# Arabidopsis thaliana At1g26761 (Arabinanase/levansucrase/invertase)

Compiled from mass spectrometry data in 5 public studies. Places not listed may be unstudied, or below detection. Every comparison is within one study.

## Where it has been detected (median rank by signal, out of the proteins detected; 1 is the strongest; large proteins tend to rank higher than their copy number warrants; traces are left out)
shoot	#2600 of 3700 (1 study)
seedling	#3600 of 6300 (3 studies, 2200 to 4700)

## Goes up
72 h white light vs 0 h (etiolated), in whole seedlings of Arabidopsis thaliana Col-0 grown 3 days in the dark: 4.7× (n=3)
96 h white light vs 0 h (etiolated), in whole seedlings of Arabidopsis thaliana Col-0 grown 3 days in the dark: 4.3× (n=3)

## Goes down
proUBQ10::sfGFP-MfnG (OMY-producing) vs wild type, in shoots of 14-day-old Arabidopsis thaliana seedlings grown on MS Gelzan plates: 2.4× (n=3)